LOC123108322 glutathione transferase in Triticum aestivum [A0A3B6KT48]

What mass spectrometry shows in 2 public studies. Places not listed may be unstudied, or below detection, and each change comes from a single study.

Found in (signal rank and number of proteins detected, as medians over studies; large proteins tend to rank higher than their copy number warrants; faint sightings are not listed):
- root	#550 of 6100 (1 study)
- leaf	#1200 of 4100 (1 study)

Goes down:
- leaves of hydroponically grown wheat seedlings (cultivar Leningradskaya 6); drought (20% PEG-6000, 8 days) vs control: 1.7× (n=3)